**Protoporphyrinogen oxidase (PPOX), Homo sapiens [P50336] (entries 1 to 292 of 584)**

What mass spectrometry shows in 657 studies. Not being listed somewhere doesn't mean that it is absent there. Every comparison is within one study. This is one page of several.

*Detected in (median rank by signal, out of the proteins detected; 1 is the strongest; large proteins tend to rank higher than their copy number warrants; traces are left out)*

CHME3 cells [#330 of 3800 (1 study)]
nasal epithelium ALI culture (Homo sapiens with Severe acute respiratory syndrome coronavirus 2) [#580 of 4300 (1 study)]
nasal epithelium ALI culture [#580 of 4300 (1 study)]
differentiated neurons [#530 of 3200 (1 study)]
bone marrow reticulocytes [#430 of 1700 (1 study)]
cultured adipocytes [#820 of 6000 (1 study)]
small airway [#550 of 2600 (1 study)]
imBMEP-A cells [#650 of 3500 (1 study)]
H460 cells [#960 of 6500 (1 study)]
air-liquid interface bronchial epithelial cultures (Homo sapiens with Rhinovirus C) [#530 of 1900 (1 study)]
vertebra bone marrow [#1000 of 5400 (1 study)]
endometrium [#900 of 4000 (1 study)]
AML cells [#1200 of 6300 (2 studies, 400 to 1900)]
NCI-H660 cells [#1500 of 9500 (1 study)]
bronchoalveolar lavage fluid [#1000 of 4600 (1 study)]
NCI-H929 cells [#1500 of 8500 (1 study)]
honeycomb cyst airway [#970 of 3500 (1 study)]
2-cell embryo [#1300 of 6100 (1 study)]
germinal vesicle oocytes [#1300 of 6000 (1 study)]
thoracic aorta [#1500 of 6800 (1 study)]
bone marrow plasma cells [#1300 of 4900 (2 studies, 1200 to 1500)]
prostate cancer organoids [#1600 of 7100 (1 study)]
D283 Med cells [#1900 of 9600 (1 study)]
proximal tubular epithelial cells [#1500 of 6400 (1 study)]
NCI-H2030 cells [#1500 of 5600 (2 studies, 1100 to 1900)]
lung airway cells [#780 of 1500 (1 study)]
oocytes [#900 of 1900 (1 study)]
cultured cancer cells [#1900 of 8300 (1 study)]
OV231 cells [#1800 of 7200 (1 study)]
metastatic pancreatic ductal adenocarcinoma tumor [#1700 of 7000 (1 study)]
pelvis [#1600 of 5400 (1 study)]
H1299 cells [#1800 of 7300 (3 studies, 1300 to 4700)]
iPSC-derived dopaminergic neurons [#2000 of 8800 (1 study)]
pelvis bone marrow [#1600 of 5500 (1 study)]
PEO1 cells [#1700 of 6300 (1 study)]
HEK293 Flp-In cells [#2000 of 8400 (1 study)]
hepatocytes [#1400 of 4100 (5 studies, 1000 to 1700)]
C3A cells [#1300 of 3400 (1 study)]
MNT-1 cells [#1700 of 5800 (2 studies, 940 to 2500)]
acute myeloid leukemia cells [#1500 of 4300 (1 study)]
skin tumor [#1800 of 6500 (1 study)]
diffuse intrinsic pontine glioma cells [#1300 of 3300 (1 study)]
skull [#1700 of 5100 (1 study)]
liver sinusoidal endothelial cells [#1900 of 6800 (1 study)]
kidney tubulointerstitium [#1900 of 6800 (1 study)]
TT cells [#2100 of 8100 (1 study)]
A549-ACE2 cells (Homo sapiens with Severe acute respiratory syndrome coronavirus 2) [#1900 of 6300 (1 study)]
bronchial epithelial cells [#1400 of 3700 (1 study)]
hepatic stellate cells [#1900 of 6400 (1 study)]
occipital artery [#1600 of 4200 (1 study)]
iPSC-derived macrophages [#2300 of 9100 (1 study)]
LNCaP cells [#1900 of 6000 (7 studies, 660 to 2700)]
UPMM3 cells [#1400 of 3200 (1 study)]
jejunal enteroids [#2000 of 6700 (1 study)]
A549-ACE2 cells [#2000 of 6300 (1 study)]
heart left ventricle [#2000 of 6800 (2 studies, 1900 to 2100)]
LGG275 astrocytoma cells [#1800 of 5300 (1 study)]
temporal artery [#1600 of 4200 (1 study)]
hematopoietic stem cells [#1500 of 3500 (1 study)]
cervical squamous cell carcinoma cells [#2100 of 6300 (1 study)]
valve interstitial cells [#2300 of 7600 (1 study)]
UPMM2 cells [#1400 of 3000 (1 study)]
AML blasts [#2000 of 5800 (2 studies, 1500 to 2500)]
HBLAK cells [#1300 of 2400 (1 study)]
entorhinal cortex [#1900 of 4800 (1 study)]
jejunal enterocytes [#2100 of 6200 (1 study)]
heart [#1800 of 4200 (3 studies, 1700 to 2000)]
telencephalic organoids [#2100 of 5900 (1 study)]
blastocyst [#2100 of 5800 (1 study)]
SK-N-SH cells [#1600 of 3300 (1 study)]
lung adenocarcinoma cells [#2300 of 7100 (2 studies, 1400 to 3300)]
THP-1 cells [#1900 of 4800 (7 studies, 830 to 4200)]
liver spheroids [#2100 of 5900 (1 study)]
pancreas [#2200 of 6200 (3 studies, 1300 to 3700)]
vertebra [#2100 of 5700 (1 study)]
parietal cortex [#1700 of 3700 (1 study)]
HEL92.1.7 cells [#2200 of 5800 (1 study)]
iPSC-derived astrocytes [#2400 of 6800 (4 studies, 1100 to 3700)]
LPS141 cells [#2600 of 8200 (1 study)]
HLE-B3 cells [#2000 of 4600 (1 study)]
MEG-01 cells [#2500 of 7300 (2 studies, 1400 to 3500)]
induced neurons [#2400 of 7000 (4 studies, 1500 to 3300)]
temporal cortex [#2000 of 4800 (2 studies, 1800 to 2200)]
limbal epithelial stem cells [#1900 of 4100 (1 study)]
pancreatic islets [#2200 of 5800 (2 studies, 1500 to 3000)]
kidney [#1900 of 3900 (5 studies, 1600 to 3000)]
breast tumor [#2000 of 4700 (4 studies, 1400 to 2700)]
bladder cancer cell lines [#2100 of 4900 (1 study)]
mobilized peripheral blood CD34+ cells [#2700 of 8300 (1 study)]
PSN1 cells [#2800 of 8900 (1 study)]
JeKo-1 cells [#2200 of 5500 (1 study)]
colorectal cancer organoids [#2400 of 6400 (1 study)]
PNT1A cells [#2200 of 5300 (1 study)]
CA1 region of hippocampus [#2200 of 5300 (1 study)]
cerebellum [#1800 of 3500 (2 studies)]
BE(2)-C cells [#2600 of 7400 (1 study)]
jejunal mucosa [#2500 of 6400 (1 study)]
sperm [#2200 of 5000 (3 studies, 2000 to 3300)]
iPSC-derived midbrain dopaminergic neurons [#2500 of 6800 (2 studies, 2400 to 2700)]
ovarian tumor [#2700 of 7300 (3 studies, 2600 to 4000)]
cardiac organoids [#2300 of 5200 (2 studies, 1800 to 2700)]
CD4+ CAR-T cells [#2200 of 5100 (1 study)]
brainstem [#2000 of 4000 (1 study)]
ReN-derived astrocytes [#1500 of 2300 (1 study)]
glioblastoma primary cells [#1800 of 3200 (1 study)]
left ventricle [#2200 of 5000 (5 studies, 1800 to 2500)]
SK-MEL-147 cells [#2800 of 8000 (1 study)]
SK-N-SH cells (Homo sapiens with West Nile virus) [#1800 of 3200 (1 study)]
brain organoids (Homo sapiens with Oropouche virus) [#2300 of 5200 (1 study)]
primary hepatocytes [#2300 of 5400 (2 studies, 2100 to 2500)]
UPMD2 cells [#1800 of 3200 (1 study)]
N/TERT-1 keratinocytes [#2700 of 6900 (1 study)]
olfactory bulb [#1700 of 2700 (1 study)]
OV81.2 cells [#2700 of 7200 (1 study)]
prostate tumor orthograft (Homo sapiens with Mus musculus) [#1700 of 3000 (1 study)]
kidney cortex [#2200 of 4600 (2 studies, 2100 to 2200)]
JJN-3 cells [#3000 of 8400 (1 study)]
leukemic stem/progenitor cells [#2800 of 7800 (1 study)]
LP-1 cells [#2900 of 8100 (1 study)]
adrenal gland [#2700 of 6900 (2 studies, 1100 to 4300)]
iPSC-derived neurons [#2800 of 7500 (4 studies, 1800 to 4000)]
peripheral blood leukocytes [#2100 of 4100 (1 study)]
BT-20 cells [#2900 of 8100 (1 study)]
OVCAR-3 cells [#3000 of 8700 (2 studies, 1300 to 4800)]
K562 cells [#2600 of 6200 (20 studies, middle half 2000 to 3000)]
prostate cancer cells [#3200 of 9600 (1 study)]
substantia nigra [#2300 of 5000 (2 studies, 2000 to 2700)]
RPMI-8226 cells [#2600 of 6200 (2 studies, 2500 to 2700)]
osteoblasts [#2800 of 7100 (1 study)]
myocardium [#1800 of 2800 (1 study)]
IMR-90 cells [#2900 of 7500 (1 study)]
medulloblastoma [#2900 of 7700 (2 studies, 2600 to 3300)]
T-REx-293 cells [#3200 of 8900 (1 study)]
kidney tubules [#2400 of 5000 (1 study)]
SK-N-SH cells (Homo sapiens with Japanese encephalitis virus) [#1900 of 3200 (1 study)]
HepAD38 cells [#2200 of 4400 (1 study)]
OPM-2 cells [#3000 of 8100 (1 study)]
melanoma [#2900 of 7300 (1 study)]
SK-N-BE(2) cells [#2700 of 6600 (2 studies, 2600 to 2800)]
fibroblasts [#2900 of 7600 (1 study)]
soleus muscle [#2600 of 5800 (1 study)]
hepatocyte spheroids [#2000 of 3400 (2 studies, 1800 to 2100)]
memory T cells [#2500 of 5500 (1 study)]
RKO cells [#2800 of 6600 (4 studies, 2200 to 4300)]
SET-2 cells [#2600 of 5900 (1 study)]
B cells [#2400 of 4900 (2 studies, 1600 to 3200)]
SK-MEL-28 cells [#3600 of 11000 (1 study)]
NCI-H1975 cells [#3100 of 7900 (1 study)]
organotypic epidermis [#2800 of 6700 (1 study)]
iPSC-derived endothelial cells [#2800 of 6700 (1 study)]
skin organoid epidermis [#2900 of 7100 (1 study)]
OVSAHO cells [#2400 of 5000 (1 study)]
KURAMOCHI cells [#2500 of 5100 (1 study)]
BEAS-2B cells [#2500 of 5100 (2 studies, 1700 to 3300)]
craniopharyngioma [#2100 of 3600 (1 study)]
1321N1 cells [#3600 of 11000 (1 study)]
tumor [#2800 of 6200 (1 study)]
HSMM-C3 cells [#2200 of 4100 (1 study)]
left ventricle myocardium [#1800 of 2700 (2 studies)]
PC-3 cells [#2700 of 6000 (8 studies, middle half 2000 to 3200)]
induced regulatory T cells [#2100 of 3500 (1 study)]
CD4+ T cells [#3100 of 7700 (2 studies, 2900 to 3300)]
22Rv1 cells [#2700 of 6000 (4 studies, 2000 to 3400)]
lymphoma cell lines [#3400 of 9100 (1 study)]
hippocampal graft (Homo sapiens with Mus musculus) [#3100 of 7600 (1 study)]
endothelial cells [#2300 of 4300 (1 study)]
teratoma [#2100 of 3400 (1 study)]
MCF10A cells [#3000 of 7200 (5 studies, 2400 to 4300)]
white matter [#3000 of 6900 (1 study)]
lung [#3400 of 8800 (3 studies, 3000 to 3600)]
placenta barrier model [#3000 of 7000 (1 study)]
kidney tubular epithelial cells [#3500 of 9200 (1 study)]
T47D cells [#2700 of 5600 (5 studies, 2200 to 3500)]
CD34+ bone marrow cells [#2300 of 4100 (1 study)]
blood outgrowth endothelial cells [#3300 of 8300 (1 study)]
iPSC-derived microglia [#3000 of 6700 (2 studies, 2600 to 3400)]
Mast97 cells [#3400 of 8700 (1 study)]
iPSC-derived cardiomyocytes [#2900 of 6500 (3 studies, 2100 to 3200)]
JHOC-5 cells [#3000 of 6900 (2 studies)]
SU.86.86 cells [#3200 of 7900 (1 study)]
DAOY cells [#3100 of 7000 (1 study)]
retinal pigment epithelium [#3100 of 7100 (1 study)]
colorectal adenoma [#2600 of 5200 (2 studies, 2600 to 2700)]
hippocampus [#2600 of 5000 (2 studies, 2500 to 2700)]
Flp-In 293 cells [#3200 of 7700 (1 study)]
patient-derived tumoroids [#3000 of 6600 (1 study)]
HD-MB03 cells [#2400 of 4300 (2 studies, 2000 to 2900)]
medulloblastoma tumor [#3400 of 8300 (1 study)]
glioblastoma cells [#3200 of 7200 (3 studies, 2200 to 3300)]
T24 cells [#3000 of 6400 (2 studies, 1900 to 4000)]
Huh7 cells (Homo sapiens with Severe acute respiratory syndrome coronavirus 2) [#3200 of 7600 (1 study)]
293T cells [#3200 of 7600 (1 study)]
skull bone marrow [#2500 of 4300 (1 study)]
Flp-In T-REx 293 cells [#3400 of 8300 (1 study)]
pancreatic neuroendocrine neoplasm [#3100 of 7000 (1 study)]
prefrontal cortex [#3500 of 8500 (1 study)]
Caco-2 cells [#3000 of 6300 (2 studies, 1900 to 4100)]
HepG2 cells [#3200 of 7000 (16 studies, middle half 2400 to 3700)]
A-498 cells [#3300 of 7400 (1 study)]
right atrium [#2800 of 5200 (2 studies, 2700 to 2800)]
T cells [#2700 of 5100 (1 study)]
embryonic stem cells [#3300 of 7200 (5 studies, 2100 to 5000)]
Hs 578T cells [#2900 of 5600 (2 studies, 2400 to 3300)]
CD34+ hematopoietic stem/progenitor cells [#3200 of 7000 (1 study)]
lung endothelial cells [#3500 of 8500 (1 study)]
293T cells (Homo sapiens with Severe acute respiratory syndrome coronavirus 2) [#3300 of 7600 (1 study)]
iPS cells [#2400 of 3800 (4 studies, 1600 to 5000)]
astrocytes [#2900 of 5600 (1 study)]
patient-derived glioblastoma cells [#2500 of 4100 (1 study)]
induced hepatocytes [#3000 of 5900 (1 study)]
HMC3 cells [#3500 of 8100 (2 studies, 2900 to 4100)]
HaCaT cells [#3500 of 8400 (3 studies, 1300 to 4200)]
head and neck squamous cell carcinoma tumor [#3700 of 9200 (1 study)]
left atrium [#2800 of 5300 (1 study)]
Hep3B2.1-7 cells [#3200 of 6600 (1 study)]
COR-L24 cells [#3600 of 8500 (1 study)]
U-87 MG cells [#3500 of 7900 (2 studies, 2700 to 4200)]
GSC456 glioblastoma stem cells [#3300 of 7000 (1 study)]
liver [#2700 of 4900 (13 studies, middle half 2200 to 3100)]
lung microvascular endothelial cells [#2600 of 4600 (1 study)]
neuroepithelial stem cells [#2200 of 3200 (1 study)]
AMO-1 cells [#2800 of 5300 (1 study)]
exocrine pancreas [#3200 of 6700 (1 study)]
H4 cells [#2800 of 5100 (1 study)]
MFM223 and MDA-MB-231 cells [#3300 of 6900 (1 study)]
iPSC-derived neuronal cells [#3400 of 7600 (1 study)]
Huh7 cells (Homo sapiens with MERS coronavirus) [#3300 of 6900 (1 study)]
SH-SY5Y cells [#3400 of 7500 (11 studies, middle half 2800 to 3700)]
KCNR cells [#3700 of 8700 (1 study)]
synovial fibroblasts [#3100 of 6000 (1 study)]
MAST109 cells [#3700 of 8700 (1 study)]
intestinal epithelial cell monolayers [#2900 of 5500 (1 study)]
peripheral blood leukemia cells [#3000 of 5600 (3 studies, 2500 to 3000)]
mesangial cells [#3300 of 6800 (1 study)]
brain [#2800 of 5100 (3 studies, 2600 to 2900)]
neurons [#3000 of 5800 (1 study)]
platelets [#2400 of 3500 (3 studies, 2100 to 2400)]
temporal lobe [#2500 of 3800 (1 study)]
iPSC-derived podocytes [#2300 of 3400 (1 study)]
liver endothelial cells [#3700 of 8400 (1 study)]
kidney endothelial cells [#3700 of 8500 (1 study)]
giant cell tumor of bone cells [#3400 of 7000 (1 study)]
interventricular septum [#3000 of 5400 (1 study)]
MM.1S cells [#3200 of 6100 (6 studies, 2800 to 4000)]
A549 cells [#3500 of 7400 (16 studies, middle half 3000 to 4400)]
lung tumor [#3300 of 6600 (3 studies, 2300 to 4100)]
articular chondrocytes [#3400 of 7200 (1 study)]
osteosarcoma cells [#3400 of 7100 (1 study)]
iPSC-derived neural cells [#3700 of 8300 (1 study)]
neural progenitor cells [#3500 of 7300 (3 studies, 3200 to 5400)]
Huh7 cells (Homo sapiens with SARS coronavirus) [#3300 of 6500 (1 study)]
AGS cells [#2900 of 5300 (3 studies, 2700 to 4800)]
GP2d cells [#3300 of 6700 (1 study)]
ARPE-19 cells [#3300 of 6600 (2 studies, 3100 to 3400)]
cerebral organoids [#3300 of 6500 (6 studies, 2000 to 4600)]
skin-derived mast cells [#2600 of 4100 (1 study)]
cancer cell lines [#3400 of 6900 (2 studies, 2900 to 3900)]
cardiac endothelial cells [#3800 of 8400 (1 study)]
SK-N-BE(2) cells (Homo sapiens with Human alphaherpesvirus 3) [#3100 of 5600 (1 study)]
SW480 cells [#3500 of 7400 (6 studies, 1700 to 4500)]
LX-2 cells [#3500 of 7300 (2 studies, 3200 to 3800)]
cortical organoids [#2900 of 4900 (4 studies, 1100 to 3500)]
SaOS-2 cells [#3400 of 7000 (1 study)]
KM12SM cells [#3400 of 6700 (1 study)]
MCF7 and T47D cells [#3500 of 7400 (1 study)]
chronic lymphocytic leukemia cells [#2500 of 3800 (3 studies, 1800 to 2600)]
neural stem cells [#3800 of 8400 (2 studies, 3300 to 4200)]
gingival fibroblasts (Homo sapiens with Human alphaherpesvirus 1) [#3000 of 5200 (1 study)]
HEK293T cells [#3500 of 7000 (20 studies, middle half 3200 to 3900)]
BLM cells [#3600 of 7700 (1 study)]
KM12C cells [#3400 of 6800 (1 study)]
A549 cells (Homo sapiens with Influenza A virus) [#3900 of 8800 (2 studies, 3400 to 4300)]
iPSC-derived cardiac cells [#3400 of 6800 (1 study)]
DU145 cells [#3300 of 6200 (2 studies, 2900 to 3600)]
DKFZ-BT66 cells [#3100 of 5700 (1 study)]
CD8+ CAR-T cells [#3300 of 6400 (1 study)]
CuFi-5 cells [#2500 of 3700 (1 study)]
microglia [#3500 of 7200 (1 study)]
NB1 cells [#3800 of 8300 (2 studies, 3600 to 4000)]
Kasumi-1 cells [#2800 of 4500 (2 studies, 1700 to 3900)]
occipital cortex [#2600 of 3800 (1 study)]
colon [#3100 of 5600 (2 studies, 2300 to 4000)]
pancreatic duct-like organoids [#2900 of 5000 (2 studies, 2600 to 3300)]
MDA-MB-468 cells [#3300 of 6200 (4 studies, 2500 to 3900)]
endothelial colony forming cells [#3800 of 8300 (1 study)]
enteroids [#3300 of 6300 (1 study)]
cerebral cortex [#3100 of 5600 (3 studies, 2900 to 3200)]
HEK293 cells [#3500 of 7100 (30 studies, middle half 3000 to 4100)]
NIH:OVCAR-3 cells [#2900 of 4900 (1 study)]
double-positive cells [#3200 of 5800 (1 study)]
naive T cells [#3100 of 5400 (1 study)]
MDA-MB-231 cells [#3500 of 6700 (10 studies, middle half 2900 to 4000)]